V5HC09 – Protein CDV3 homolog in Ixodes ricinus

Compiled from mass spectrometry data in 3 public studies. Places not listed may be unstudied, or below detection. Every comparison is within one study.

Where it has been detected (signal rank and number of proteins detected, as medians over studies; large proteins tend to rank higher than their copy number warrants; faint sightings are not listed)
• midgut [no. 320 of 740 (2 studies, 200 to 440)]

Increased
• 4 days after detachment vs unfed — midgut of adult female Ixodes ricinus ticks — 5.8× (n=3)
• 6 days after detachment vs unfed — midgut of adult female Ixodes ricinus ticks — 5.4× (n=3)

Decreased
• arginine kinase RNAi knockdown vs GFP control RNAi — egg clutches of Ixodes ricinus females — 3.5× (n=3)